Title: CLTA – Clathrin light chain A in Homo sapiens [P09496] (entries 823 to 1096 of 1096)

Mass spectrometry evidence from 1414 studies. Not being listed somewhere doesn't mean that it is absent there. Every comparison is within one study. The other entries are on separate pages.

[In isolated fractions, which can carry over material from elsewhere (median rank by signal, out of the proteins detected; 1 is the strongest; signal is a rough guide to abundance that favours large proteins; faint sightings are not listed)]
• glioma cells, extracellular vesicles; #180 of 980 (1 study)
• SK-MEL-147 cells, extracellular vesicles; #130 of 500 (1 study)
• LoVo cells, extracellular vesicles; #260 of 2000 (1 study)
• SW480 cells, culture medium; #440 of 5100 (1 study)
• breast adipose tissue, extracellular vesicles; #290 of 2300 (1 study)
• iPSC-derived astrocytes, extracellular vesicles; #370 of 3600 (1 study)
• cerebral cortex, microvessels; #490 of 6100 (1 study)
• engineered vascular tissue, soluble extract; #570 of 8100 (1 study)
• circulating angiogenic cells, culture medium; #220 of 1100 (1 study)
• A549 cells, nucleus; #270 of 1500 (1 study)
• brain, total lysate; #230 of 1100 (1 study)
• cerebral cortex, synaptoneurosomes; #510 of 5400 (1 study)
• HIPEC cells, extracellular vesicles; #330 of 2200 (1 study)
• HCT116 cells, membranes; #430 of 3800 (1 study)
• brain microvascular endothelial cells, culture medium; #290 of 1700 (1 study)
• HIPEC cells, extracellular vesicles (Homo sapiens with Human betaherpesvirus 5); #340 of 2300 (1 study)
• brain microvascular endothelial cells, extracellular vesicles; #340 of 2200 (2 studies, 220 to 460)
• neuroblastoma xenograft, plasma membrane; #470 of 4300 (1 study)
• SK-N-AS cells, plasma membrane; #480 of 4400 (1 study)
• U2OS cells, nucleus; #300 of 1600 (1 study)
• MCF-7 cells, extracellular vesicles; #360 of 2400 (2 studies, 180 to 550)
• blood plasma, depleted of abundant proteins; #420 of 3100 (2 studies, 260 to 580)
• platelets, secretome; #340 of 1900 (1 study)
• cancer-associated myofibroblasts, culture medium; #250 of 1000 (1 study)
• glioblastoma cells, mitochondria-associated membranes; #670 of 7500 (1 study)
• HEK293 cells, culture medium; #390 of 2500 (1 study)
• colorectal cancer cell lines, culture medium; #500 of 4100 (1 study)
• breast fibroblasts, extracellular vesicles; #340 of 1900 (1 study)
• liver, RIPA-insoluble fraction; #310 of 1600 (1 study)
• ASC52telo cells, extracellular vesicles; #480 of 3700 (1 study)
• KM12L4a cells, culture medium; #410 of 2700 (1 study)
• HCT116 cells, cytoplasm; #460 of 3200 (1 study)
• BLaER1 cells, chromatin; #570 of 4800 (1 study)
• BxPC-3 cells, extracellular vesicles (Homo sapiens with Rattus norvegicus); #260 of 960 (1 study)
• 3D bone model, culture medium; #400 of 2300 (1 study)
• BxPC-3 cells, culture medium; #430 of 2600 (1 study)
• rhabdomyosarcoma cells, membranes; #570 of 4500 (1 study)
• U937 cells, culture medium; #400 of 2100 (1 study)
• AC16 cells, extracellular vesicles; #400 of 2000 (1 study)
• spinal cord, synaptoneurosomes; #680 of 5500 (1 study)
• iPSC-derived astrocytes, culture medium; #510 of 3100 (1 study)
• HBEC34-KT cells, culture medium; #660 of 5000 (1 study)
• angular gyrus, sarkosyl-insoluble fraction; #600 of 4000 (1 study)
• K562 cells, lysosomes; #580 of 3700 (1 study)
• glioblastoma cells, culture medium; #470 of 2400 (1 study)
• K562 cells, mitochondria insoluble fraction; #500 of 2700 (1 study)
• MIA PaCa-2 cells, membranes; #480 of 2300 (1 study)
• liver, microsomes; #630 of 3800 (1 study)
• MIHA cells, extracellular vesicles; #430 of 1800 (1 study)
• substantia nigra, neuromelanin granules; #430 of 1800 (1 study)
• fibroblasts, mitochondria-enriched membranes; #580 of 3100 (1 study)
• lung cancer cell lines, culture medium; #670 of 4100 (1 study)
• mesenchymal stromal cells, extracellular vesicles; #500 of 2200 (1 study)
• NBL-S cells, plasma membrane; #740 of 4800 (1 study)
• HEK293F cells, cytosol; #580 of 2900 (1 study)
• NB-EBC1 cells, plasma membrane; #770 of 5000 (1 study)
• Jurkat cells, extracellular vesicles; #620 of 3100 (2 studies, 300 to 940)
• HEK293 cells, nucleoplasm; #680 of 3700 (2 studies, 650 to 710)
• U2OS cells, mitochondrial membranes; #680 of 3600 (1 study)
• HS-5 cells, culture medium; #490 of 1900 (1 study)
• cancer-associated fibroblasts, culture medium; #730 of 4100 (1 study)
• SH-SY5Y cells, plasma membrane; #790 of 4600 (1 study)
• fetal cortex cerebroids, cellular CHAPS-soluble fraction; #610 of 2700 (1 study)
• NLF cells, plasma membrane; #770 of 4300 (1 study)
• RPE1 cells, DNA-protein cross-links; #550 of 2200 (1 study)
• HEK293F cells, nucleus; #850 of 5100 (1 study)
• COLO 205 cells, extracellular vesicles; #550 of 2100 (1 study)
• naive pluripotent stem cells, chromatin; #920 of 5600 (1 study)
• MOLM-14 cells, extracellular vesicles; #650 of 2800 (1 study)
• HEK293T cells, microsomes; #990 of 6400 (1 study)
• seminal plasma, extracellular vesicles; #590 of 2200 (1 study)
• MIA PaCa-2 cells, soluble fraction; #560 of 2000 (1 study)
• MEG-01 cells, secretome; #620 of 2300 (1 study)
• bone marrow mesenchymal stromal cells, culture medium; #570 of 1900 (1 study)
• HD-MB03 cells, nucleus; #600 of 2200 (1 study)
• IMR-90 cells, soluble fraction; #1100 of 7100 (1 study)
• dental pulp stem cells, culture medium; #630 of 2300 (1 study)
• HUVEC, culture medium; #740 of 3100 (1 study)
• pancreatic stellate cells, culture medium; #620 of 2100 (1 study)
• HEK293 cells, soluble fraction; #880 of 4300 (1 study)
• pancreatic cancer cell lines, culture medium; #870 of 4100 (1 study)
• HEK293 cells, cytosol; #800 of 3500 (1 study)
• lung, soluble fraction; #660 of 2300 (1 study)
• MDA-MB-231 cells, culture medium; #760 of 3000 (1 study)
• HEK293F cells, cytoplasm; #1100 of 5700 (1 study)
• MIA PaCa-2 cells, culture medium; #720 of 2500 (1 study)
• HEK293 cells, mitochondria; #1200 of 7000 (2 studies, 320 to 2100)
• PANC-1 cells, extracellular vesicles; #750 of 2500 (1 study)
• SU-DHL-5 cells, chromatin; #880 of 3400 (1 study)
• Kelly cells, plasma membrane; #890 of 3400 (1 study)
• iPSC-derived cardiac fibroblast matrix, decellularized extracellular matrix; #1200 of 5700 (1 study)
• HCT116 cells, nucleus; #980 of 3500 (1 study)
• pancreatic ductal adenocarcinoma cells, secretome; #920 of 3100 (1 study)
• NGP cells, plasma membrane; #1200 of 5500 (1 study)
• engineered vascular tissue, ECM-enriched extract (guanidine); #1500 of 7800 (1 study)
• LS1034 cells, culture medium; #1300 of 5700 (1 study)
• U2OS cells, mitochondria-enriched membranes; #1100 of 3900 (1 study)
• K562 cells, lysosomal insoluble fraction; #1100 of 3600 (1 study)
• K562 cells, NP-40-soluble fraction; #1400 of 5400 (1 study)
• fibroblasts, cytosol; #1400 of 6100 (1 study)
• nasal epithelial cells, mucus; #1200 of 4000 (1 study)
• fibroblasts, cytosol (Homo sapiens with Murine respirovirus); #1500 of 5900 (1 study)
• A549 cells, early endosomes (Homo sapiens with Influenza A virus); #1700 of 7400 (1 study)

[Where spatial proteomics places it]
• plasma membrane (UniProt gives cytoplasmic vesicle membrane and membrane); MRC-5 cells, fibroblasts, HFFF2 cells
• cytosol, including cytoskeleton; HCC827 cells, MCF7 cells, NCI-H322 cells, U251 cells

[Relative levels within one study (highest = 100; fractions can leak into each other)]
• kidney cancer cell lines 100, autonomic ganglia cancer cell lines 89, haematopoietic and lymphoid cancer cell lines 87, bone cancer cell lines 78, down to upper aerodigestive tract cancer cell lines 45
• MDA-MB-157 cells 100, MCF7 cells 87, T47D cells 83, CAL-51 cells 82, down to BT-20 cells 56
• Mono-Mac-6 cells 100, MM6 cells 84, THP-1 cells 71, UT-7 cells 65, down to ME-1 cells 28
• SK-N-AS cells 100, HEK293T cells 49, Jurkat cells 44, CAL-33 cells 20
• vertebra 100, skull 74, pelvis 45
• U2OS cells 100, RPE1 cells 84, HCT116 cells 71, HEK293T cells 56
• SNU-387 cells 100, Hep3B cells 41, PH5CH hepatocytes 39, HLE cells 37, down to HuH-6 cells 4
• K562 cells 100, MCF7 cells 96, LPS141 cells 89, BLM cells 87, down to SK-MEL-147 cells 47
• Panc 10.05 cells 100, HPAC cells 39, AsPC-1 cells 31, PANC-1 cells 30, down to SW1990 cells 19
• SNU-387 cells 100, PH5CH-LTm cells 65, PH5CM-LTb1 cells 49, Hep3B cells 42, down to Huh-6 cells 4
• PANC-1 and stellate cell co-culture 100, PANC-1 cells 86, pancreatic stellate cells 49
• SK-OV-3 cells 100, CaOV3 cells 91, JHOC-5 cells 80, NIH:OVCAR-3 cells 77, down to OVSAHO cells 39
• gastric tumor tissue 100, gastric tumor tissue immune cells 43, gastric tumor stroma 28
• MDA-MB-231 cells 100, MCF10A cells 18, BT-549 cells 16
• fractions of HEK293T cells: whole 100, microsomes 91, REEP5-positive ER membrane vesicles 37
• fractions of MDA-MB-231 cells: blebbisomes 100, large extracellular vesicles 80, small extracellular vesicles 62, motile vesicles 50

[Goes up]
• 22Rv1 prostate cancer cells vs benign RWPE-1 cells, both in MEM [human 22Rv1 prostate cancer cells vs human RWPE-1 benign prostate epithelial cells]: 2.5-fold (n=3)
• doxycycline-induced EWSR1-FLI1 knockdown vs untreated [human A673 Ewing sarcoma cells with doxycycline-inducible EWSR1-FLI1 shRNA]: 1.6-fold (n=3)
• term vs second trimester gestation [extracellular vesicles isolated from human amniotic fluid]: 1.9-fold (n=6)
• 24 h after induction vs uninduced, both DMSO vehicle [chromatin fraction of human BLaER1 cells]: 1.5-fold (n=3)
• hESC-macrophage engraftment vs no macrophages, day 3 [engineered cardiac microtissues from human embryonic stem cell-derived cardiomyocytes and fibroblasts]: 2-fold (n=7)
• hESC-macrophage engraftment vs no macrophages, day 14 [engineered cardiac microtissues from human embryonic stem cell-derived cardiomyocytes and fibroblasts]: 2.3-fold (n=9)
• day 120 vs day 0 of differentiation [human cerebral organoids derived from stem cells]: 1.4-fold (n=4)
• 14 days of differentiation (PBS) vs undifferentiated [human neural stem cells differentiated in culture for 14 days vs human neural stem cells in culture]: 1.6-fold (n=3)
• ADAM12S overexpression vs ZsGreen control [human H1688 small cell lung cancer cells stably expressing ZsGreen]: 1.8-fold (n=3)
• gefitinib-resistant HCC827/GR vs parental HCC827 [human HCC827 lung adenocarcinoma cells]: 1.7-fold (n=3)
• two weeks vs one week in culture, untreated [3D spheroids of primary human hepatocytes]: 12-fold (n=3)
• MERS-CoV infection (24 h) vs mock [human Huh7 hepatoma cells]: 1.3-fold (n=3)
• Zika virus infection vs mock, in empty-vector control cells [human Huh7.5 hepatoma cells transduced with lentivirus]: 2.6-fold (n=4)
• dengue virus 2 infection vs mock, in empty-vector control cells [human Huh7.5 hepatoma cells transduced with lentivirus]: 2.5-fold (n=5)
• Inflachromene (5 days) vs untreated [proliferative early-passage human IMR90 lung fibroblasts]: 1.7-fold (n=3)
• induced hepatocytes vs iPSCs, both control [induced hepatocytes differentiated from human iPSCs in culture vs human induced pluripotent stem cells]: 1.9-fold (n=5)
• day 1 vs day 0 of neuronal differentiation [H9 human embryonic stem cells differentiating into induced neurons by NGN2 induction]: 1.5-fold (n=2)
• day 40 neurons vs undifferentiated iPSCs [human iPSC-derived NGN2-induced glial-free excitatory neurons (igNeurons) differentiated from iPSCs]: 1.6-fold (n=3)
• lesional psoriasis skin vs healthy control skin [laser-microdissected inner epidermis (excluding stratum corneum) of human skin biopsies]: 1.6-fold (n=8)
• JC polyomavirus infection (day 21) vs mock infection [small extracellular vesicles from the supernatant of human iPSC-derived astrocytes]: 1.7-fold (n=4)
• day 9 of differentiation vs day 0 iPSCs [human Ff-I01 iPSCs differentiated into hepatocyte-like cells in 2D culture]: 1.6-fold (n=3)
• day 11 of differentiation vs day 0 iPSCs [human Ff-I01 iPSCs differentiated into hepatocyte-like cells in 2D culture]: 1.8-fold (n=3)
• day 13 of differentiation vs day 0 iPSCs [human Ff-I01 iPSCs differentiated into hepatocyte-like cells in 2D culture]: 1.9-fold (n=3)
• day 17 of differentiation vs day 0 iPSCs [human Ff-I01 iPSCs differentiated into hepatocyte-like cells in 2D culture]: 2.3-fold (n=2)
• day 21 of differentiation vs day 0 iPSCs [human Ff-I01 iPSCs differentiated into hepatocyte-like cells in 2D culture]: 2.1-fold (n=3)
• aortic valve stenosis vs mitral valve regurgitation [left ventricular myocardial tissue of human adults]: 2-fold (n=17)
• hepatocellular carcinoma tumor vs adjacent non-tumorous liver [immune cell-depleted cell pellets (tumor, hepatocyte and stromal cells) from liver tissue of patients with hepatocellular carcinoma]: 2.3-fold (n=29)
• severe alcohol-related hepatitis vs healthy liver [RIPA-soluble protein fraction of human liver tissue]: 1.6-fold (n=11)
• severe alcohol-related hepatitis vs alcohol-related cirrhosis [RIPA-soluble protein fraction of human liver tissue]: 1.6-fold (n=12)
• NASH vs healthy liver [liver biopsies from adults]: quantified only in NASH (n=4)
• LNCaP prostate cancer cells vs benign RWPE-1 cells, both in MEM [human LNCaP prostate cancer cells vs human RWPE-1 benign prostate epithelial cells]: 2.9-fold (n=3)
• transformed M1B26 cells vs MCF10A cells [FACS-sorted green-labelled human M1B26 cells (transformed MCF10A derivative) vs FACS-sorted red-labelled human MCF10A breast epithelial cells]: 2-fold (n=5)
• TGF-β1 (10 days) vs untreated [human MCF10A cells]: 2.1-fold (n=2)
• co-culture with neural progenitor cells vs spheroids alone [human MCF-7 breast cancer cells FACS-sorted from 3D spheroids]: 1.4-fold (n=4)
• palbociclib (7 days) vs DMSO [serum-free culture medium of human MDA-MB-231 breast cancer cells]: 1.7-fold (n=3)
• MDA-MB-231 triple-negative breast cancer cells vs non-tumorigenic MCF-10A cells [human MDA-MB-231 breast cancer cells vs human MCF-10A breast epithelial cells]: 5.6-fold (n=9)
• formalin-fixed paraffin-embedded vs fresh frozen preservation [WHO grade I meningioma tumour tissue from patients]: 2.4-fold (n=8)
• RMC-7977 (168 h) vs DMSO [human PANC-1 pancreatic cancer cells]: 1.7-fold (n=3)
• day 59 duct-like organoids vs day 13 pancreatic progenitors [pancreatic cells differentiated in vitro from human embryonic stem cell line HUES8]: 1.3-fold (n=3)
• PC3 prostate cancer cells vs benign RWPE-1 cells, both in MEM [human PC3 prostate cancer cells vs human RWPE-1 benign prostate epithelial cells]: 2.8-fold (n=3)
• 48 h after enzymatic dissociation vs undissociated monolayer [human induced pluripotent stem cell-derived retinal pigment epithelium monolayers]: 1.5-fold (n=3)
• 10 µM TBBPA vs DMSO (8 days) [in vitro differentiated human SGBS adipocytes]: 1.9-fold (n=4)
• 10 µM TBBPS vs DMSO (8 days) [in vitro differentiated human SGBS adipocytes]: 1.6-fold (n=4)
• ST8Sia2 siRNA silencing vs transfection reagent alone, both infected with T. cruzi [human SH-SY5Y neuroblastoma cells infected with Trypanosoma cruzi]: 2.5-fold (n=3)
• U266 EVs vs MM.1s EVs [extracellular vesicles from human U266 multiple myeloma cells vs extracellular vesicles from human MM.1s multiple myeloma cells]: 2.4-fold (n=3)
• fibroid vs myometrium [uterine fibroid tissue from women undergoing surgery vs uterine myometrium tissue from women undergoing surgery for uterine fibroids]: 1.3-fold (n=39)

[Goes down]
• thalidomide-degrader-resistant vs parental [human A1847 ovarian cancer cells]: 1.5-fold (n=4)
• actinomycin D + nutlin-3a vs untreated [human A549 lung carcinoma cells (lysate)]: 2.2-fold (n=3)
• adipogenic differentiation (14 days) vs undifferentiated [human bone marrow-derived mesenchymal stromal cells expanded in culture]: 1.7-fold (n=5)
• cortical organoids (IDMA medium) vs undifferentiated iPSCs [10-week cortical organoids differentiated from human induced pluripotent stem cells vs human induced pluripotent stem cells (UCLiOO017-A-1 line)]: 1.9-fold (n=3)
• cortical organoids (BrainPhys medium) vs undifferentiated iPSCs [10-week cortical organoids differentiated from human induced pluripotent stem cells vs human induced pluripotent stem cells (UCLiOO017-A-1 line)]: 3.8-fold (n=3)
• rosiglitazone vs solvent control [adipocytes differentiated in culture from stromal vascular fraction cells of human subcutaneous adipose tissue]: 2.6-fold (n=7)
• neoplastic parenchyma vs histologically healthy acinar parenchyma [microdissected parenchymal regions of pancreas from pancreatic ductal adenocarcinoma patients]: 1.7-fold (n=9)
• STIL vs FOXJ1-negative epithelium [laser-microdissected epithelial cells from human fallopian tube lesions and high-grade serous carcinoma]: 1.5-fold (n=8)
• NDUFS2 knockout vs wild type [human HEK293T cells]: 1.7-fold (n=3)
• FBXO31 D334N vs wild-type FBXO31, both induced with Shield-1 for 12 h [FBXO31-knockout human HEK293T cells carrying Shield-1-inducible DD-FLAG-FBXO31]: 1.5-fold (n=3)
• Ngn2-induced neurons (18 days) vs hiPSCs [human hiPSC-derived Ngn2-induced neurons vs human hiPSCs]: 1.7-fold (n=2)
• FAM134A/B/C triple knockout vs wild type [day-12 induced neurons derived from human H9 embryonic stem cells]: 1.4-fold (n=3)
• FAM134A/B/C and TEX264 quadruple knockout vs wild type [day-12 induced neurons derived from human H9 embryonic stem cells]: 1.4-fold (n=3)
• ATG12 knockout vs wild type [day-12 induced neurons derived from human H9 embryonic stem cells]: 1.4-fold (n=3)
• iPSC 201B7 vs parental dermal fibroblasts [human induced pluripotent stem cells 201B7 vs human dermal fibroblasts HDF1388 in culture]: 1.6-fold (n=3)
• day 60 vs day 5 of maturation, cTnC D65A mutant [human iPSC-derived cardiomyocytes]: 3-fold (n=3)
• passage 0 vs day 17 of differentiation [human induced pluripotent stem cells differentiated into keratinocytes in culture]: 2.8-fold (n=5)
• chronic BRAF-inhibitor resistant vs parental, both DMSO-treated [human K029A melanoma cells]: 1.5-fold (n=3)
• ATP6V1E1 knockdown vs non-targeting control [lysosomes isolated by Lyso-IP from human K562 CRISPRi cells (total lysosomal extract)]: 2.2-fold (n=3)
• differentiation day 3 (72 h) vs proliferating myoblasts (day -1) [immortalized human KM155C25 skeletal muscle satellite cells]: 1.5-fold (n=3)
• differentiation day 4 (96 h) vs proliferating myoblasts (day -1) [immortalized human KM155C25 skeletal muscle satellite cells]: 1.6-fold (n=3)
• apalutamide-resistant vs parental [human LNCaP prostate cancer cells grown in 2D culture]: 1.8-fold (n=3)
• apalutamide-resistant vs parental [human LNCaP prostate cancer cells grown as 3D organoids in matrix]: 2.1-fold (n=4)
• fibrotic uninvolved airways vs non-fibrotic control airways [airway cells laser-microdissected from human lung tissue sections]: 1.6-fold (n=6)
• 100 nM crenolanib vs DMSO control [extracellular vesicles secreted by human MOLM-14 acute myeloid leukemia cells]: 1.5-fold (n=3)
• 10 nM crenolanib plus 50 nM HPI-1 vs DMSO control [extracellular vesicles secreted by human MOLM-14 acute myeloid leukemia cells]: 1.5-fold (n=3)
• 5 uM brequinar (7 days) vs DMSO [human PaTu-8902 pancreatic cancer cells]: 1.4-fold (n=3)
• day 8 vs day 0 of neuronal induction, 3D culture [human ReNcell neural stem cells differentiated into neurons]: 1.4-fold (n=2)
• day 18 vs day 0 of neuronal induction, 3D culture [human ReNcell neural stem cells differentiated into neurons]: 1.6-fold (n=2)
• vemurafenib-resistant vs vemurafenib-sensitive parental cells [human RKO colon carcinoma cells]: 1.6-fold (n=7)
• synovial sarcoma vs undifferentiated pleomorphic sarcoma [formalin-fixed paraffin-embedded soft tissue sarcoma tumours from patients]: 1.9-fold (n=8)
• periprosthetic joint infection vs non-infectious arthroplasty failure [sonicate fluid from arthroplasty components removed at revision surgery from people]: 1.8-fold (n=24)
• DOT1L inhibitor plus EZH2 inhibitor vs DMSO [human SU-DHL-6 diffuse large B cell lymphoma cells]: 1.7-fold (n=4)
• SW620 vs SW480 cells [human SW620 colorectal adenocarcinoma cells vs human SW480 colorectal adenocarcinoma cells]: 1.4-fold (n=3)
• semantic dementia vs non-demented controls [laser-microdissected grey matter of temporal cortex from human post-mortem brain]: 1.5-fold (n=22)
• hypospermatogenesis vs obstructive azoospermia with normal spermatogenesis [formalin-fixed paraffin-embedded testis biopsies from men with azoospermia]: 1.9-fold (n=9)
• Sertoli cell only syndrome vs obstructive azoospermia with normal spermatogenesis [formalin-fixed paraffin-embedded testis biopsies from men with azoospermia]: 3.4-fold (n=9)
• temozolomide for 6 days vs untreated [human U251 glioblastoma cells under continuous temozolomide treatment]: 1.7-fold (n=5)
• TNF plus Smac mimetic plus IDN-6556 (3 h) vs untreated [culture supernatant of human U937 cells]: 3-fold (n=4)
• miR-141 overexpression vs scrambled control [human WPMY-1 prostate stromal cells]: 1.6-fold (n=3)

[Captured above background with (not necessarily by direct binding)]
• HA-SARS-CoV ORF9b pull-down vs control pull-down [anti-HA pull-downs from human A549 cells expressing HA-tagged viral proteins]: 16-fold (n=4)
• PLIN1-APEX2 labeling vs negative control without H2O2, both with forskolin [neutravidin pull-downs of biotinylated proteins from human adipocytes differentiated in culture from adipose-derived progenitor cells]: quantified only in PLIN1 Fsk (n=3)
• APEX-KCNK3 pull-down vs YFP or empty-vector control [streptavidin pull-downs of biotinylated proteins from human cells expressing APEX constructs]: quantified only in APEX-KCNK3 (n=3)
• FLAG-TurboID-UPF1 vs FLAG-TurboID alone, in SMG7 knockout cells [streptavidin pull-downs of biotinylated proteins from human Flp-In T-REx 293 cells expressing FLAG-TurboID constructs]: quantified only in UPF1 SMG7 KO (n=3)
• anti-FLAG (FLAG-TCF7L1) pull-down vs IgG control [chromatin immunoprecipitates from doxycycline-induced human H9-TCF7L1 embryonic stem cells]: quantified only in FLAG-TCF7L1 (n=3)
• anti-Protrudin immunoprecipitation vs no-antibody control [immunoprecipitates from DSP-crosslinked human HCT116 cells]: 2.3-fold (n=3)
• wild-type HA-N-MYC pull-down vs control pull-down [anti-HA pull-downs from human HEK293 cells]: 2.6-fold (n=2)
• P44L HA-N-MYC pull-down vs control pull-down [anti-HA pull-downs from human HEK293 cells]: 4.7-fold (n=2)
• APEX2-CFTR WT pull-down vs non-transfected cells [streptavidin pull-downs of biotinylated proteins from human HEK293 cells]: quantified only in APEX2-CFTR WT (n=3)
• 10 µM P4:30 probe vs DMSO without probe [streptavidin pull-downs of probe-labeled proteins from HEK293 cell lysate]: 3.1-fold (n=4, technical repeats)
• APEX2-ULK1 vs APEX2 alone, both with non-targeting siRNA [APEX2 proximity-labelling streptavidin pull-downs from human HEK293 Flp-In T-REx cells]: 5.8-fold (n=3)
• GFP-NRBP1 pull-down vs wild-type cells (no GFP), both treated with 0.5 M sorbitol for 30 min [anti-GFP pull-downs from human HEK293 cells]: 2.3-fold (n=5, technical repeats)
• hydroxylamine-treated (S-palmitoylated protein enrichment) vs no hydroxylamine control [acyl-biotin exchange streptavidin pull-downs from human HEK293 cells]: quantified only in hydroxylamine (n=4)
• HA-CCDC127 pull-down vs mock, both in FAM136A knockout cells [anti-HA immunoprecipitates from human HEK293 Flp-In T-REx FAM136A knockout cells grown on glucose]: quantified only in HA-CCDC127 (n=4)
• APEX2-SEC12 vs APEX2 alone, in parental cells [human 293T cells expressing APEX2 alone or APEX2-tagged ER exit site components]: quantified only in PAR SEC12 (n=4)
• APEX2-SEC13 vs APEX2 alone, in parental cells [human 293T cells expressing APEX2 alone or APEX2-tagged ER exit site components]: quantified only in PAR SEC13 (n=4)
• APEX2-SEC23B vs APEX2 alone, in parental cells [human 293T cells expressing APEX2 alone or APEX2-tagged ER exit site components]: quantified only in PAR SEC23B (n=4)
• APEX2-SEC24A vs APEX2 alone, in parental cells [human 293T cells expressing APEX2 alone or APEX2-tagged ER exit site components]: quantified only in PAR SEC24A (n=4); this study has 7 more such comparisons
• LCA5 pull-down vs RAF1 control pull-down, in TTC30A/B double knockout cells [Strep/FLAG-tag pull-downs from human HEK293T cells]: 2.5-fold (n=4)
• HA-FBXO31(ΔF-box, D334N) pull-down vs no-bait control, untreated cells [anti-HA pull-downs from FBXO31-knockout human HEK293T cells expressing HA-FBXO31(ΔF-box, D334N) vs FBXO31-knockout human HEK293T cells without HA-tagged bait, anti-HA pull-downs]: 3.7-fold (n=3)
• p53 pull-down vs IgG control, in starvation medium [anti-p53 (DO1) RIME pull-downs from nuclei of human HepG2 cells]: quantified only in p53 starvation (n=3)
• anti-AAK1 IP from wild-type vs AAK1 knockout cells [anti-AAK1 immunoprecipitates from human hTERT RPE1 cells]: 4.3-fold (n=4)
• anti-G9a pull-down vs control IgG pull-down [immunoprecipitates from human induced pluripotent stem cells]: quantified only in G9a IP (n=3, technical repeats)
• GFP-LC3B pull-down vs GFP-3xFLAG alone [anti-GFP pull-downs from human MCF-7 cells expressing doxycycline-induced GFP-tagged proteins]: quantified only in LC3B (n=4)
• Flag-VHL pull-down vs control pull-down [anti-FLAG pull-downs from human RCC4 cells]: 2.3-fold (n=3)
• mouse anti-ITM2B pull-down vs mouse IgG control [anti-ITM2B immunoprecipitates from post-mortem human retina]: 4.9-fold (n=3, technical repeats)
• FOSL1 pull-down vs control IgG [anti-FOSL1 immunoprecipitates from in vitro differentiated human Th17 cells derived from umbilical cord blood naive CD4+ T cells]: 350-fold (n=3)
• NS2A BioID vs negative control [BioID proximity-labelled proteins from human T-REx HEK293 cells]: 7.7-fold (n=3)
• APEX2-ULK1 wild type vs APEX2 alone, both tethered to mitochondria [APEX2 proximity-labelling streptavidin pull-downs from human U2OS Flp-In T-REx cells expressing mitochondria-anchored FRB-FIS1]: 5.3-fold (n=3)

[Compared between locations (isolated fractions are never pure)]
• late vs early endosomes, infected without amphotericin B [Homo sapiens A549 cells]: 2.2-fold lower (n=3)
• primary adipocytes vs stromal vascular fraction [Homo sapiens]: 1.9-fold lower (n=7)
• density fraction 4 (endo-lysosomal-enriched EVs) vs fraction 1 (plasma membrane-enriched EVs) [extracellular vesicles isolated by density gradient from postmortem brain tissue of individuals with Alzheimer's disease]: 2-fold higher (n=8)
• CAF secretome vs colorectal cancer cell secretome [Homo sapiens culture medium]: 1.3-fold lower (n=9)
• isolated cerebral vessels vs bulk cortical tissue [cortical brain tissue of healthy adult humans]: 3.2-fold lower (n=4)
• cultured fibroblasts vs cultured keratinocytes [Homo sapiens]: 5.6-fold higher (n=5)
• exomeres vs extracellular vesicle pellet, 3D culture [conditioned medium of human DiFi colorectal cancer cells]: quantified only in EV pellet 3D (n=3)
• supermeres vs extracellular vesicle pellet, 3D culture [conditioned medium of human DiFi colorectal cancer cells]: quantified only in EV pellet 3D (n=3)
• fibroblasts vs iPSCs [Homo sapiens]: 1.5-fold higher (n=3)
• foreskin fibroblasts vs HS980 embryonic stem cells [Homo sapiens]: 1.3-fold higher (n=3)
• nuclear vs cytoplasmic fraction, mock-infected [Homo sapiens foreskin fibroblasts]: 1.7-fold higher (n=3)
• tumor cell regions vs cancer-associated fibroblast regions [Homo sapiens]: 3.1-fold higher (n=3)
• nuclear fraction vs cytoplasmic fraction [Homo sapiens HEK293F cells]: 1.6-fold higher (n=4)
• HepG2 cells vs PH5CH hepatocytes [Homo sapiens]: 2.6-fold lower (n=3)
• HT-29 cells vs iPSCs [Homo sapiens]: 1.3-fold lower (n=3)
• 100,000 g pellet vs 10,000 g pellet [extracellular vesicles from conditioned medium of human Jurkat cells]: 3.2-fold higher (n=3)
• KURAMOCHI vs OVSAHO cells [Homo sapiens]: 1.5-fold higher (n=6)
• KURAMOCHI vs CAOV3 cells [Homo sapiens]: 1.5-fold lower (n=6)
• blood vessels vs alveoli [laser-microdissected formalin-fixed paraffin-embedded lung sections from people with idiopathic pulmonary fibrosis]: 4.4-fold higher (n=3)
• monocytes vs CD8+ T cells [Homo sapiens]: quantified only in Monocytes (n=4)
• hSYN1::dTomato+ neurons vs SOX2::EGFP+ progenitors at day 40 [Homo sapiens]: 1.6-fold higher (n=3)
• hSYN1::dTomato+ neurons vs SOX2::EGFP+ progenitors at day 60 [Homo sapiens]: 1.6-fold higher (n=3)
• hSYN1::dTomato+ neurons vs SOX2::EGFP+ progenitors at day 90 [Homo sapiens]: 1.4-fold higher (n=3)
• hSYN1::dTomato+ neurons vs SOX2::EGFP+ progenitors at day 120 [Homo sapiens]: 1.4-fold higher (n=3)
• PC3 vs 22RV1 cells, both vehicle controls in full medium [Homo sapiens]: 1.7-fold lower (n=2)
• large EVs vs small EVs, both from non-demented controls [Homo sapiens prefrontal cortex]: 100-fold lower (n=3, technical repeats)
• SCC-25 cells vs HSC-6 cells [Homo sapiens]: 4.4-fold lower (n=3)
• skull vs pelvis [Homo sapiens]: 1.6-fold higher (n=15)

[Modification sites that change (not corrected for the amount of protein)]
• S105 phosphorylation (P09496): Salmonella infection (30 min) vs uninfected [human HCT116 cells]: 4.6-fold higher (n=3)
• S105 phosphorylation (P09496): Salmonella infection (2 h) vs uninfected [human HCT116 cells]: 9.6-fold higher (n=3)
• S105 phosphorylation (P09496): Salmonella infection for 2 h vs 30 min [human HCT116 cells]: 2.2-fold higher (n=3)
• S105 phosphorylation (P09496): USP7 inhibitor (2 h) vs untreated [human retinal pigment epithelial cells]: 1.8-fold higher (n=3)
• S105 phosphorylation (P09496): USP7 inhibitor (4 h) vs untreated [human retinal pigment epithelial cells]: 1.9-fold higher (n=2)
• S105 phosphorylation (P09496): okadaic acid vs untreated [human retinal pigment epithelial cells]: 3.6-fold higher (n=3)
• S105 phosphorylation (P09496): 8 days vs 0 min of differentiation [human pluripotent stem cells differentiating into cerebral organoids]: 1.5-fold lower (n=4)
• S105 phosphorylation (P09496): lipid-tethered Siglec-9 glycopolypeptide vs vehicle, both with LPS for 5 min [CMAS knockout THP-1 macrophages stimulated with LPS]: 2.1-fold higher (n=3)
• S109 phosphorylation (P09496): okadaic acid vs untreated [human retinal pigment epithelial cells]: 1.4-fold higher (n=3)
• S206 phosphorylation (P09496): vvDD-IL2 vaccinia virus infection vs mock [human PANC-1 pancreatic carcinoma cells]: 1.8-fold higher (n=4)